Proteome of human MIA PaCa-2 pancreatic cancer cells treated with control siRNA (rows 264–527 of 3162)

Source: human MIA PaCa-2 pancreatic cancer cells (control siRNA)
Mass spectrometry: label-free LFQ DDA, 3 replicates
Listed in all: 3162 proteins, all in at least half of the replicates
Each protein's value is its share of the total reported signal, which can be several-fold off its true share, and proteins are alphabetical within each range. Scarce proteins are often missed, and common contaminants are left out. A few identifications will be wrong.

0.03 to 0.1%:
ACTN1
ACTR2
ACTR3
AIFM1
ALDH7A1
ALYREF
ANP32A
ANP32E
ANXA5
ANXA6
APEX1
ARF3/ARF1
ARHGDIA
ATIC
ATP1B3
ATP5F1C
ATP5PD
ATP5PO
BCAP31
BRIX1
BTF3
CAPN2
CAPZB
CAVIN2
CBR1
CDC37
CDC42
CFL2
CHORDC1
CLTC
COTL1
COX5A
CPSF1
CS
CSNK2A1/CSNK2A3
CSTB
CTSD
CYB5B
DBI
DDX17
DDX21
DDX39A
DNAJB1
ECHS1
EFTUD2
EIF1/EIF1B
EIF1AX/EIF1AY
EIF2S1
EIF3B
EIF3C/EIF3CL
EIF3I
EIF4G1
EIF4H
EIF5
EML4
EPRS1
ERP29
ETF1
FARSA
FARSB
FBL
FH
FKBP3
FKBP4
FLNA
FUS
FXR1
GARS1
GART
GMPS
GRHPR
GRWD1
H2AC21
HADHA
HNRNPF
HNRNPH3
HNRNPR
HPRT1
ILF3
IPO4
IQGAP1
JPT1
KARS1
KHDRBS1
KHSRP
KPNA2
KRT19
LMNB1
LRPPRC
MACROH2A1
MAGOHB
MAT2A
MATR3
MRPL39
MSN
MTHFD1
MTPN
MYBBP1A
MYH9
MYL6
NACA
NAMPT
NARS1
NONO
NOP2
NPEPPS
NUTF2
OAT
OLA1
P4HB
PARP1
PCBP2
PCMT1
PDCD5
PDIA4
PFKM
PGD
PLIN3
PPIF
PPP1CA
PPP2CA
PRDX2
PRKDC
PSMA1
PSMA2
PSMA3
PSMA6
PSMB2
PSMB3
PSMB6
PSMC1
PSMC2
PSMD11
PSMD12
PSMD2
PSME3
PTCD1
PYGB
PYGL
RAB10
RAB1A
RAB2A
RAB5C
RAB6A
RARS1
RBBP7
RBM3
RBMX
RCC1
RNPEP
RPL10A
RPL18A
RPL19
RPL21
RPL24
RPL26
RPL27
RPL28
RPL35
RPL35A
RPL36
RPN1
RPS11
RPS14
RPS17
RPS19
RPS21
RPS25
RPS29
RTCB
RTN4
RUVBL2
SAFB2
SEPTIN2
SERBP1
SERPINB6
SERPINH1
SFPQ
SFXN1
SKP1
SLC25A3
SLC3A2
SNRPD2
SNRPD3
SRP14
SRP9
SRSF1
SRSF2
SRSF6
SRSF7
SSR4
SSRP1
ST13/ST13P5
TALDO1
TARDBP
TARS1
TBCA
TFRC
TMED10
TNPO1
TOP1
TRIM28
TUBB3
TUBB4A
TUBB6
U2AF1
U2AF2
UBE2D3
UBE2L3/UBE2L5
UMPS
VDAC2
VDAC3
WARS1
XPO1
YARS1
YBX1
YWHAG

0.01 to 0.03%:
AK2
ALDH9A1
ARF6
ARPC4
ASNS
BLVRB
BZW2
CAPNS1
DARS1
DDOST
DDX47
DHX15
DYNC1H1
EBP
EIF3E
EIF5B
ELAVL1
GET3
GOT1
GSPT1
HMGB2
HNRNPDL
IPO7
MCM4
NAXE
NIP7
PFKP
PFN2
PPM1G
PSMC5
PSMC6
PSMD1
PSMD7
SAE1
SARS1
SEC13
SERPINB9
SNRNP200
SNRPG/SNRPGP15
SRM
SUMO1
SURF4
TIMM50
TRAP1
TXNDC17
UBE2N/UBE2NL
VPS35